Title: H671_3g9525 – Calreticulin, Cricetulus griseus

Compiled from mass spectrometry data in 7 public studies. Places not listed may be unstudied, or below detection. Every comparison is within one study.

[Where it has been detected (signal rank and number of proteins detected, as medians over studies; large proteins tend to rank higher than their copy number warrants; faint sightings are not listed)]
- CHO-K1GS cells  #30 of 4700 (1 study)
- CHO-K1 cells  #47 of 3000 (5 studies, 10 to 260)

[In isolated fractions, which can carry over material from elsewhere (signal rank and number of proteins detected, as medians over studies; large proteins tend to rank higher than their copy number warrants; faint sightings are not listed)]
- CHO cells, subcellular fractions pooled  #20 of 4600 (1 study)
- CHO cells, culture medium  #14 of 1400 (1 study)

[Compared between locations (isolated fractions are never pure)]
- Cricetulus griseus CHO-K1 cells | small extracellular vesicles vs soluble host cell protein, late death phase | 7.8x lower (n=2)